Caenorhabditis elegans kola-4 (VWFA domain-containing protein) [Q9XUT9]

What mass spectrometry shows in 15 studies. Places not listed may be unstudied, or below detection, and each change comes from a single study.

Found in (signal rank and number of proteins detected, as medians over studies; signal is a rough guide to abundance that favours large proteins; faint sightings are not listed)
  whole worm	rank 360 of 1400 (1 study)
  whole organism	rank 580 of 3500 (3 studies, 310 to 2200)
  L4 larva	rank 600 of 1700 (1 study)
  young adult	rank 570 of 1100 (1 study)
  whole body	rank 650 of 1200 (5 studies, 510 to 1500)
  whole animal	rank 1400 of 4700 (2 studies)

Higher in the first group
  insoluble protein aggregates from Caenorhabditis elegans; day 6 vs day 0, wild type: 15× (n=3)
  young adult Caenorhabditis elegans worms; vhl-1(ok161) mutant vs wild type: 4.1× (n=3)

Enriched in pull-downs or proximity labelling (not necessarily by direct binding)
  anti-GFP immunoprecipitates from Caenorhabditis elegans animals; ENDU-2::EGFP pull-down vs control pull-down: quantified only in ENDU-2 IP (n=2)